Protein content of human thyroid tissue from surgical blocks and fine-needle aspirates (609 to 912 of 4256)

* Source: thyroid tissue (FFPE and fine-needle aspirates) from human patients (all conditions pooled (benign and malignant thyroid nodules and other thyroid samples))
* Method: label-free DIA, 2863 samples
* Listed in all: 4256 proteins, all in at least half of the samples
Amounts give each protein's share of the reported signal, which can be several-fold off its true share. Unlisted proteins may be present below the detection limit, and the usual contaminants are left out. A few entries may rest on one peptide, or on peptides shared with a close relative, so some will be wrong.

609. EIF2S1 (Eukaryotic translation initiation factor 2 subunit 1) [P05198] — 170 ppm
610. NAGK (N-acetyl-D-glucosamine kinase) [Q9UJ70] — 170 ppm
611. RTCB (RNA-splicing ligase RtcB homolog) [Q9Y3I0] — 170 ppm
612. RAB2A (Ras-related protein Rab-2A) [P61019] — 170 ppm
613. PSMA7 (Proteasome subunit alpha type-7) [O14818] — 170 ppm
614. CP (Ceruloplasmin) [P00450] — 170 ppm
615. CALU (Calumenin) [O43852] — 170 ppm
616. SSBP1 (Single-stranded DNA-binding protein, mitochondrial) [Q04837] — 170 ppm
617. LRPPRC (Leucine-rich PPR motif-containing protein, mitochondrial) [P42704] — 170 ppm
618. ATP5MG (ATP synthase F(0) complex subunit g, mitochondrial) [O75964] — 170 ppm
619. GSS (Glutathione synthetase) [P48637] — 170 ppm
620. CDC5L (Cell division cycle 5-like protein) [Q99459] — 170 ppm
621. RNPS1 (RNA-binding protein with serine-rich domain 1) [Q15287] — 170 ppm
622. DDAH2 (Putative hydrolase DDAH2) [O95865] — 170 ppm
623. NIPSNAP1 (Protein NipSnap homolog 1) [Q9BPW8] — 170 ppm
624. ERP44 (Endoplasmic reticulum resident protein 44) [Q9BS26] — 170 ppm
625. ANXA11 (Annexin A11) [P50995] — 170 ppm
626. HADH (Hydroxyacyl-coenzyme A dehydrogenase, mitochondrial) [Q16836] — 170 ppm
627. ERP29 (Endoplasmic reticulum resident protein 29) [P30040] — 170 ppm
628. FABP4 (Fatty acid-binding protein, adipocyte) [P15090] — 170 ppm
629. PCMT1 (Protein-L-isoaspartate(D-aspartate) O-methyltransferase) [P22061] — 170 ppm
630. COX5B (Cytochrome c oxidase subunit 5B, mitochondrial) [P10606] — 170 ppm
631. UQCRFS1 (Cytochrome b-c1 complex subunit Rieske, mitochondrial) [P47985] — 170 ppm
632. PDCD6IP (Programmed cell death 6-interacting protein) [Q8WUM4] — 170 ppm
633. SLC25A11 (Mitochondrial 2-oxoglutarate/malate carrier protein) [Q02978] — 170 ppm
634. ATP6V1B2 (V-type proton ATPase subunit B, brain isoform) [P21281] — 170 ppm
635. HINT1 (Adenosine 5'-monophosphoramidase HINT1) [P49773] — 170 ppm
636. UQCRC2 (Cytochrome b-c1 complex subunit 2, mitochondrial) [P22695] — 170 ppm
637. RPL17 (Large ribosomal subunit protein uL22) [P18621] — 170 ppm
638. THBS1 (Thrombospondin-1) [P07996] — 170 ppm
639. INF2 (Inverted formin-2) [Q27J81] — 170 ppm
640. MYH11 (Myosin-11) [P35749] — 170 ppm
641. CRIP1 (Cysteine-rich protein 1) [P50238] — 170 ppm
642. HNRNPA0 (Heterogeneous nuclear ribonucleoprotein A0) [Q13151] — 170 ppm
643. S100A11 (Protein S100-A11) [P31949] — 170 ppm
644. ARPC2 (Actin-related protein 2/3 complex subunit 2) [O15144] — 160 ppm
645. DLAT (Dihydrolipoyllysine-residue acetyltransferase component of pyruvate dehydrogenase complex, mitochondrial) [P10515] — 160 ppm
646. STT3A (Dolichyl-diphosphooligosaccharide--protein glycosyltransferase subunit STT3A) [P46977] — 160 ppm
647. SEC31A (Protein transport protein Sec31A) [O94979] — 160 ppm
648. DARS1 (Aspartate--tRNA ligase, cytoplasmic) [P14868] — 160 ppm
649. SCCPDH (Saccharopine dehydrogenase-like oxidoreductase) [Q8NBX0] — 160 ppm
650. MFAP4 (Microfibril-associated glycoprotein 4) [P55083] — 160 ppm
651. DSTN (Destrin) [P60981] — 160 ppm
652. CFH (Complement factor H) [P08603] — 160 ppm
653. SSR4 (Translocon-associated protein subunit delta) [P51571] — 160 ppm
654. ARL6IP5 (PRA1 family protein 3) [O75915] — 160 ppm
655. FHL1 (Four and a half LIM domains protein 1) [Q13642] — 160 ppm
656. EHD2 (EH domain-containing protein 2) [Q9NZN4] — 160 ppm
657. RPS23 (Small ribosomal subunit protein uS12) [P62266] — 160 ppm
658. PAFAH1B3 (Platelet-activating factor acetylhydrolase IB subunit alpha1) [Q15102] — 160 ppm
659. ATP5F1E (ATP synthase F(1) complex subunit epsilon, mitochondrial) [P56381] — 160 ppm
660. TYMP (Thymidine phosphorylase) [P19971] — 160 ppm
661. GSR (Glutathione reductase, mitochondrial) [P00390] — 160 ppm
662. SUCLG2 (Succinate--CoA ligase [GDP-forming] subunit beta, mitochondrial) [Q96I99] — 160 ppm
663. SH3BGRL (Adapter SH3BGRL) [O75368] — 160 ppm
664. ADH5 (Alcohol dehydrogenase class-3) [P11766] — 160 ppm
665. PGM2 (Phosphopentomutase) [Q96G03] — 160 ppm
666. COX7A2 (Cytochrome c oxidase subunit 7A2, mitochondrial) [P14406] — 160 ppm
667. SHMT2 (Serine hydroxymethyltransferase, mitochondrial) [P34897] — 160 ppm
668. DDX3X (ATP-dependent RNA helicase DDX3X) [O00571] — 160 ppm
669. PHGDH (D-3-phosphoglycerate dehydrogenase) [O43175] — 160 ppm
670. FBL (rRNA 2'-O-methyltransferase fibrillarin) [P22087] — 160 ppm
671. KHDRBS1 (KH domain-containing, RNA-binding, signal transduction-associated protein 1) [Q07666] — 160 ppm
672. RALA (Ras-related protein Ral-A) [P11233] — 160 ppm
673. IGKV2-30 (Immunoglobulin kappa variable 2-30) [P06310] — 160 ppm
674. TUBB2A (Tubulin beta-2A chain) [Q13885] — 160 ppm
675. U2AF2 (Splicing factor U2AF 65 kDa subunit) [P26368] — 160 ppm
676. TMEM258 (Dolichyl-diphosphooligosaccharide--protein glycosyltransferase subunit TMEM258) [P61165] — 150 ppm
677. SLC25A24 (Mitochondrial adenyl nucleotide antiporter SLC25A24) [Q6NUK1] — 150 ppm
678. PDCD4 (Programmed cell death protein 4) [Q53EL6] — 150 ppm
679. H1-10 (Histone H1.10) [Q92522] — 150 ppm
680. HDLBP (Vigilin) [Q00341] — 150 ppm
681. GSTM3 (Glutathione S-transferase Mu 3) [P21266] — 150 ppm
682. EIF3A (Eukaryotic translation initiation factor 3 subunit A) [Q14152] — 150 ppm
683. RPS12 (Small ribosomal subunit protein eS12) [P25398] — 150 ppm
684. HEXB (Beta-hexosaminidase subunit beta) [P07686] — 150 ppm
685. YBX1 (Y-box-binding protein 1) [P67809] — 150 ppm
686. MFGE8 (Lactadherin) [Q08431] — 150 ppm
687. CSRP1 (Cysteine and glycine-rich protein 1) [P21291] — 150 ppm
688. KPNB1 (Importin subunit beta-1) [Q14974] — 150 ppm
689. SEPTIN9 (Septin-9) [Q9UHD8] — 150 ppm
690. LSM3 (U6 snRNA-associated Sm-like protein LSm3) [P62310] — 150 ppm
691. DNM2 (Dynamin-2) [P50570] — 150 ppm
692. SOD1 (Superoxide dismutase [Cu-Zn]) [P00441] — 150 ppm
693. SURF4 (Surfeit locus protein 4) [O15260] — 150 ppm
694. TSTD1 (Thiosulfate:glutathione sulfurtransferase) [Q8NFU3] — 150 ppm
695. HLA-DRB1 (HLA class II histocompatibility antigen, DRB1 beta chain) [P01911] — 150 ppm
696. ERH (Enhancer of rudimentary homolog) [P84090] — 150 ppm
697. COL21A1 (Collagen alpha-1(XXI) chain) [Q96P44] — 150 ppm
698. AP2S1 (AP-2 complex subunit sigma) [P53680] — 150 ppm
699. PLG (Plasminogen) [P00747] — 150 ppm
700. HNRNPF (Heterogeneous nuclear ribonucleoprotein F) [P52597] — 150 ppm
701. RAB6A (Ras-related protein Rab-6A) [P20340] — 150 ppm
702. CAPZA2 (F-actin-capping protein subunit alpha-2) [P47755] — 150 ppm
703. RPS7 (Small ribosomal subunit protein eS7) [P62081] — 150 ppm
704. HIBADH (3-hydroxyisobutyrate dehydrogenase, mitochondrial) [P31937] — 150 ppm
705. MATR3 (Matrin-3) [P43243] — 150 ppm
706. RPS15 (Small ribosomal subunit protein uS19) [P62841] — 150 ppm
707. NDUFS1 (NADH-ubiquinone oxidoreductase 75 kDa subunit, mitochondrial) [P28331] — 150 ppm
708. FREM2 (FRAS1-related extracellular matrix protein 2) [Q5SZK8] — 150 ppm
709. SCARB2 (Lysosome membrane protein 2) [Q14108] — 150 ppm
710. TXNDC5 (Thioredoxin domain-containing protein 5) [Q8NBS9] — 150 ppm
711. FTH1 (Ferritin heavy chain) [P02794] — 150 ppm
712. ST13 (Hsc70-interacting protein) [P50502] — 150 ppm
713. RPL32 (Large ribosomal subunit protein eL32) [P62910] — 140 ppm
714. PSMD11 (26S proteasome non-ATPase regulatory subunit 11) [O00231] — 140 ppm
715. PRKAR1A (cAMP-dependent protein kinase type I-alpha regulatory subunit) [P10644] — 140 ppm
716. NAXE (NAD(P)H-hydrate epimerase) [Q8NCW5] — 140 ppm
717. RPS5 (Small ribosomal subunit protein uS7) [P46782] — 140 ppm
718. MAT2B (Methionine adenosyltransferase 2 subunit beta) [Q9NZL9] — 140 ppm
719. CCT6A (T-complex protein 1 subunit zeta) [P40227] — 140 ppm
720. TBCA (Tubulin-specific chaperone A) [O75347] — 140 ppm
721. MYL9 (Myosin regulatory light polypeptide 9) [P24844] — 140 ppm
722. FUCA1 (Tissue alpha-L-fucosidase) [P04066] — 140 ppm
723. TMT1A (Thiol S-methyltransferase TMT1A) [Q9H8H3] — 140 ppm
724. DHRS7 (Dehydrogenase/reductase SDR family member 7) [Q9Y394] — 140 ppm
725. ATIC (Bifunctional purine biosynthesis protein ATIC) [P31939] — 140 ppm
726. ALDH5A1 (Succinate-semialdehyde dehydrogenase, mitochondrial) [P51649] — 140 ppm
727. HEBP1 (Heme-binding protein 1) [Q9NRV9] — 140 ppm
728. TMEM205 (Transmembrane protein 205) [Q6UW68] — 140 ppm
729. BDH2 (Dehydrogenase/reductase SDR family member 6) [Q9BUT1] — 140 ppm
730. EPRS1 (Bifunctional glutamate/proline--tRNA ligase) [P07814] — 140 ppm
731. LMAN2 (Vesicular integral-membrane protein VIP36) [Q12907] — 140 ppm
732. TOR1AIP1 (Torsin-1A-interacting protein 1) [Q5JTV8] — 140 ppm
733. IDH2 (Isocitrate dehydrogenase [NADP], mitochondrial) [P48735] — 140 ppm
734. YWHAH (14-3-3 protein eta) [Q04917] — 140 ppm
735. FH (Fumarate hydratase, mitochondrial) [P07954] — 140 ppm
736. CYFIP1 (Cytoplasmic FMR1-interacting protein 1) [Q7L576] — 140 ppm
737. AHCYL1 (S-adenosylhomocysteine hydrolase-like protein 1) [O43865] — 140 ppm
738. RARS1 (Arginine--tRNA ligase, cytoplasmic) [P54136] — 140 ppm
739. SERPING1 (Plasma protease C1 inhibitor) [P05155] — 140 ppm
740. CYCS (Cytochrome c) [P99999] — 140 ppm
741. SF3B2 (Splicing factor 3B subunit 2) [Q13435] — 140 ppm
742. KCTD12 (BTB/POZ domain-containing protein KCTD12) [Q96CX2] — 140 ppm
743. ALDH6A1 (Methylmalonate-semialdehyde/malonate-semialdehyde dehydrogenase [acylating], mitochondrial) [Q02252] — 140 ppm
744. IDH3A (Isocitrate dehydrogenase [NAD] subunit alpha, mitochondrial) [P50213] — 140 ppm
745. NDUFV2 (NADH dehydrogenase [ubiquinone] flavoprotein 2, mitochondrial) [P19404] — 140 ppm
746. LAMA4 (Laminin subunit alpha-4) [Q16363] — 140 ppm
747. FSCN1 (Fascin) [Q16658] — 140 ppm
748. SNU13 (NHP2-like protein 1) [P55769] — 130 ppm
749. GPD2 (Glycerol-3-phosphate dehydrogenase, mitochondrial) [P43304] — 130 ppm
750. PSMA5 (Proteasome subunit alpha type-5) [P28066] — 130 ppm
751. RRAS (Ras-related protein R-Ras) [P10301] — 130 ppm
752. SAMHD1 (Deoxynucleoside triphosphate triphosphohydrolase SAMHD1) [Q9Y3Z3] — 130 ppm
753. CPNE3 (Copine-3) [O75131] — 130 ppm
754. P0DOX2 (Immunoglobulin alpha-2 heavy chain) — 130 ppm
755. DDB1 (DNA damage-binding protein 1) [Q16531] — 130 ppm
756. GOT1 (Aspartate aminotransferase, cytoplasmic) [P17174] — 130 ppm
757. ARF4 (ADP-ribosylation factor 4) [P18085] — 130 ppm
758. RPS24 (Small ribosomal subunit protein eS24) [P62847] — 130 ppm
759. SRP9 (Signal recognition particle 9 kDa protein) [P49458] — 130 ppm
760. EIF3C (Eukaryotic translation initiation factor 3 subunit C) [Q99613] — 130 ppm
761. AP2M1 (AP-2 complex subunit mu) [Q96CW1] — 130 ppm
762. NSF (Vesicle-fusing ATPase) [P46459] — 130 ppm
763. DBI (Acyl-CoA-binding protein) [P07108] — 130 ppm
764. HNRNPUL2 (Heterogeneous nuclear ribonucleoprotein U-like protein 2) [Q1KMD3] — 130 ppm
765. DDX5 (Probable ATP-dependent RNA helicase DDX5) [P17844] — 130 ppm
766. SRSF6 (Serine/arginine-rich splicing factor 6) [Q13247] — 130 ppm
767. RPL39 (Large ribosomal subunit protein eL39) [P62891] — 130 ppm
768. SRSF9 (Serine/arginine-rich splicing factor 9) [Q13242] — 130 ppm
769. SERPINB1 (Leukocyte elastase inhibitor) [P30740] — 130 ppm
770. TNXB (Tenascin-X) [P22105] — 130 ppm
771. LRRC47 (Leucine-rich repeat-containing protein 47) [Q8N1G4] — 130 ppm
772. OLFML1 (Olfactomedin-like protein 1) [Q6UWY5] — 130 ppm
773. PSMA3 (Proteasome subunit alpha type-3) [P25788] — 130 ppm
774. CMPK1 (UMP-CMP kinase) [P30085] — 130 ppm
775. DSP (Desmoplakin) [P15924] — 130 ppm
776. C9 (Complement component C9) [P02748] — 130 ppm
777. EIF3B (Eukaryotic translation initiation factor 3 subunit B) [P55884] — 130 ppm
778. EML2 (Echinoderm microtubule-associated protein-like 2) [O95834] — 130 ppm
779. DDX1 (ATP-dependent RNA helicase DDX1) [Q92499] — 130 ppm
780. RBM39 (RNA-binding protein 39) [Q14498] — 130 ppm
781. PLIN3 (Perilipin-3) [O60664] — 130 ppm
782. CAV1 (Caveolin-1) [Q03135] — 130 ppm
783. CTTN (Src substrate cortactin) [Q14247] — 130 ppm
784. CHCHD3 (MICOS complex subunit MIC19) [Q9NX63] — 130 ppm
785. TRA2B (Transformer-2 protein homolog beta) [P62995] — 130 ppm
786. RBBP4 (Histone-binding protein RBBP4) [Q09028] — 130 ppm
787. RBBP9 (Serine hydrolase RBBP9) [O75884] — 130 ppm
788. GET3 (ATPase GET3) [O43681] — 130 ppm
789. MAT2A (S-adenosylmethionine synthase isoform type-2) [P31153] — 130 ppm
790. EHD1 (EH domain-containing protein 1) [Q9H4M9] — 130 ppm
791. CAPS (Calcyphosin) [Q13938] — 130 ppm
792. ATP2A2 (Sarcoplasmic/endoplasmic reticulum calcium ATPase 2) [P16615] — 130 ppm
793. GTF2I (General transcription factor II-I) [P78347] — 130 ppm
794. MYO1D (Unconventional myosin-Id) [O94832] — 130 ppm
795. NNT (NAD(P) transhydrogenase, mitochondrial) [Q13423] — 120 ppm
796. HBG1 (Hemoglobin subunit gamma-1) [P69891] — 120 ppm
797. SDHA (Succinate dehydrogenase [ubiquinone] flavoprotein subunit, mitochondrial) [P31040] — 120 ppm
798. MTHFD1 (C-1-tetrahydrofolate synthase, cytoplasmic) [P11586] — 120 ppm
799. SNRPD1 (Small nuclear ribonucleoprotein Sm D1) [P62314] — 120 ppm
800. VARS1 (Valine--tRNA ligase) [P26640] — 120 ppm
801. TMED4 (Transmembrane emp24 domain-containing protein 4) [Q7Z7H5] — 120 ppm
802. SSB (Lupus La protein) [P05455] — 120 ppm
803. F9 (Coagulation factor IX) [P00740] — 120 ppm
804. PRPS1 (Ribose-phosphate pyrophosphokinase 1) [P60891] — 120 ppm
805. IGHV3-7 (Immunoglobulin heavy variable 3-7) [P01780] — 120 ppm
806. SNX2 (Sorting nexin-2) [O60749] — 120 ppm
807. ALDH3A2 (Aldehyde dehydrogenase family 3 member A2) [P51648] — 120 ppm
808. SKP1 (S-phase kinase-associated protein 1) [P63208] — 120 ppm
809. ACADM (Medium-chain specific acyl-CoA dehydrogenase, mitochondrial) [P11310] — 120 ppm
810. PPP1CB (Serine/threonine-protein phosphatase PP1-beta catalytic subunit) [P62140] — 120 ppm
811. PALLD (Palladin) [Q8WX93] — 120 ppm
812. IGLV1-47 (Immunoglobulin lambda variable 1-47) [P01700] — 120 ppm
813. C1QBP (Complement component 1 Q subcomponent-binding protein, mitochondrial) [Q07021] — 120 ppm
814. TPD52L2 (Tumor protein D54) [O43399] — 120 ppm
815. TXNDC17 (Thioredoxin domain-containing protein 17) [Q9BRA2] — 120 ppm
816. FBLN5 (Fibulin-5) [Q9UBX5] — 120 ppm
817. COPG1 (Coatomer subunit gamma-1) [Q9Y678] — 120 ppm
818. MAGT1 (Dolichyl-diphosphooligosaccharide--protein glycosyltransferase subunit MAGT1) [Q9H0U3] — 120 ppm
819. TOLLIP (Toll-interacting protein) [Q9H0E2] — 120 ppm
820. IMPDH2 (Inosine-5'-monophosphate dehydrogenase 2) [P12268] — 120 ppm
821. ACP1 (Low molecular weight phosphotyrosine protein phosphatase) [P24666] — 120 ppm
822. SLIRP (SRA stem-loop-interacting RNA-binding protein, mitochondrial) [Q9GZT3] — 120 ppm
823. GNG12 (Guanine nucleotide-binding protein G(I)/G(S)/G(O) subunit gamma-12) [Q9UBI6] — 120 ppm
824. DDT (D-dopachrome decarboxylase) [P30046] — 120 ppm
825. SULT1A1 (Sulfotransferase 1A1) [P50225] — 120 ppm
826. SEPTIN11 (Septin-11) [Q9NVA2] — 120 ppm
827. DCTN2 (Dynactin subunit 2) [Q13561] — 120 ppm
828. CNN3 (Calponin-3) [Q15417] — 120 ppm
829. U2AF1 (Splicing factor U2AF 35 kDa subunit) [Q01081] — 120 ppm
830. GRHPR (Glyoxylate reductase/hydroxypyruvate reductase) [Q9UBQ7] — 120 ppm
831. DHX15 (ATP-dependent RNA helicase DHX15) [O43143] — 120 ppm
832. PCK2 (Phosphoenolpyruvate carboxykinase [GTP], mitochondrial) [Q16822] — 120 ppm
833. VPS26A (Vacuolar protein sorting-associated protein 26A) [O75436] — 120 ppm
834. FKBP3 (Peptidyl-prolyl cis-trans isomerase FKBP3) [Q00688] — 120 ppm
835. MLEC (Malectin) [Q14165] — 120 ppm
836. NCLN (BOS complex subunit NCLN) [Q969V3] — 120 ppm
837. ITGA3 (Integrin alpha-3) [P26006] — 120 ppm
838. USP5 (Ubiquitin carboxyl-terminal hydrolase 5) [P45974] — 120 ppm
839. CPNE1 (Copine-1) [Q99829] — 120 ppm
840. B4GALT1 (Beta-1,4-galactosyltransferase 1) [P15291] — 120 ppm
841. LONP1 (Lon protease homolog, mitochondrial) [P36776] — 120 ppm
842. GLOD4 (Glyoxalase domain-containing protein 4) [Q9HC38] — 120 ppm
843. GSTK1 (Glutathione S-transferase kappa 1) [Q9Y2Q3] — 120 ppm
844. CHCHD2 (Coiled-coil-helix-coiled-coil-helix domain-containing protein 2) [Q9Y6H1] — 120 ppm
845. NPEPPS (Puromycin-sensitive aminopeptidase) [P55786] — 120 ppm
846. OXSR1 (Serine/threonine-protein kinase OSR1) [O95747] — 120 ppm
847. LAMTOR1 (Ragulator complex protein LAMTOR1) [Q6IAA8] — 120 ppm
848. S100A10 (Protein S100-A10) [P60903] — 120 ppm
849. COPB1 (Coatomer subunit beta) [P53618] — 120 ppm
850. RNPEP (Aminopeptidase B) [Q9H4A4] — 120 ppm
851. EMD (Emerin) [P50402] — 120 ppm
852. OXCT1 (Succinyl-CoA:3-ketoacid coenzyme A transferase 1, mitochondrial) [P55809] — 120 ppm
853. BUB3 (Mitotic checkpoint protein BUB3) [O43684] — 120 ppm
854. ESYT1 (Extended synaptotagmin-1) [Q9BSJ8] — 120 ppm
855. FUBP3 (Far upstream element-binding protein 3) [Q96I24] — 120 ppm
856. ARPC1B (Actin-related protein 2/3 complex subunit 1B) [O15143] — 120 ppm
857. CFB (Complement factor B) [P00751] — 120 ppm
858. UGGT1 (UDP-glucose:glycoprotein glucosyltransferase 1) [Q9NYU2] — 120 ppm
859. JCHAIN (Immunoglobulin J chain) [P01591] — 110 ppm
860. ITGAV (Integrin alpha-V) [P06756] — 110 ppm
861. CYBRD1 (Plasma membrane ascorbate-dependent reductase CYBRD1) [Q53TN4] — 110 ppm
862. PARP1 (Poly [ADP-ribose] polymerase 1) [P09874] — 110 ppm
863. PPA2 (Inorganic pyrophosphatase 2, mitochondrial) [Q9H2U2] — 110 ppm
864. ACLY (ATP-citrate synthase) [P53396] — 110 ppm
865. PDXK (Pyridoxal kinase) [O00764] — 110 ppm
866. ARHGDIB (Rho GDP-dissociation inhibitor 2) [P52566] — 110 ppm
867. BLVRA (Biliverdin reductase A) [P53004] — 110 ppm
868. MATN2 (Matrilin-2) [O00339] — 110 ppm
869. SEC23A (Protein transport protein Sec23A) [Q15436] — 110 ppm
870. LAMTOR3 (Ragulator complex protein LAMTOR3) [Q9UHA4] — 110 ppm
871. AIFM1 (Apoptosis-inducing factor 1, mitochondrial) [O95831] — 110 ppm
872. RPS27 (Small ribosomal subunit protein eS27) [P42677] — 110 ppm
873. NUTF2 (Nuclear transport factor 2) [P61970] — 110 ppm
874. CTSC (Dipeptidyl peptidase 1) [P53634] — 110 ppm
875. POLR2A (DNA-directed RNA polymerase II subunit RPB1) [P24928] — 110 ppm
876. C8G (Complement component C8 gamma chain) [P07360] — 110 ppm
877. LRRC59 (Leucine-rich repeat-containing protein 59) [Q96AG4] — 110 ppm
878. DAD1 (Dolichyl-diphosphooligosaccharide--protein glycosyltransferase subunit DAD1) [P61803] — 110 ppm
879. STAT1 (Signal transducer and activator of transcription 1-alpha/beta) [P42224] — 110 ppm
880. PABPN1 (Polyadenylate-binding protein 2) [Q86U42] — 110 ppm
881. ACOT9 (Acyl-coenzyme A thioesterase 9, mitochondrial) [Q9Y305] — 110 ppm
882. IGKV3D-20 (Immunoglobulin kappa variable 3D-20) [A0A0C4DH25] — 110 ppm
883. LTA4H (Leukotriene A-4 hydrolase) [P09960] — 110 ppm
884. HLA-DRA (HLA class II histocompatibility antigen, DR alpha chain) [P01903] — 110 ppm
885. LPCAT2 (Lysophosphatidylcholine acyltransferase 2) [Q7L5N7] — 110 ppm
886. PSMC3 (26S proteasome regulatory subunit 6A) [P17980] — 110 ppm
887. RPS27L (Ribosomal protein eS27-like) [Q71UM5] — 110 ppm
888. EIF3F (Eukaryotic translation initiation factor 3 subunit F) [O00303] — 110 ppm
889. ITIH4 (Inter-alpha-trypsin inhibitor heavy chain H4) [Q14624] — 110 ppm
890. NME3 (Nucleoside diphosphate kinase 3) [Q13232] — 110 ppm
891. PDLIM7 (PDZ and LIM domain protein 7) [Q9NR12] — 110 ppm
892. ASPH (Aspartyl/asparaginyl beta-hydroxylase) [Q12797] — 110 ppm
893. EIF6 (Eukaryotic translation initiation factor 6) [P56537] — 110 ppm
894. SARNP (SAP domain-containing ribonucleoprotein) [P82979] — 110 ppm
895. CNPY2 (Protein canopy homolog 2) [Q9Y2B0] — 110 ppm
896. SUMF2 (Inactive C-alpha-formylglycine-generating enzyme 2) [Q8NBJ7] — 110 ppm
897. F2 (Prothrombin) [P00734] — 110 ppm
898. ADD1 (Alpha-adducin) [P35611] — 110 ppm
899. RBM14 (RNA-binding protein 14) [Q96PK6] — 110 ppm
900. EIF2S3 (Eukaryotic translation initiation factor 2 subunit 3) [P41091] — 110 ppm
901. ETFA (Electron transfer flavoprotein subunit alpha, mitochondrial) [P13804] — 110 ppm
902. SLC25A13 (Electrogenic aspartate/glutamate antiporter SLC25A13, mitochondrial) [Q9UJS0] — 110 ppm
903. CYB5R1 (NADH-cytochrome b5 reductase 1) [Q9UHQ9] — 110 ppm
904. STOML2 (Stomatin-like protein 2, mitochondrial) [Q9UJZ1] — 110 ppm
905. HINT2 (Adenosine 5'-monophosphoramidase HINT2) [Q9BX68] — 110 ppm
906. DKC1 (H/ACA ribonucleoprotein complex subunit DKC1) [O60832] — 110 ppm
907. TMX1 (Thioredoxin-related transmembrane protein 1) [Q9H3N1] — 110 ppm
908. MECP2 (Methyl-CpG-binding protein 2) [P51608] — 110 ppm
909. RCN1 (Reticulocalbin-1) [Q15293] — 110 ppm
910. IARS1 (Isoleucine--tRNA ligase, cytoplasmic) [P41252] — 110 ppm
911. FBLN2 (Fibulin-2) [P98095] — 110 ppm
912. SF3B1 (Splicing factor 3B subunit 1) [O75533] — 110 ppm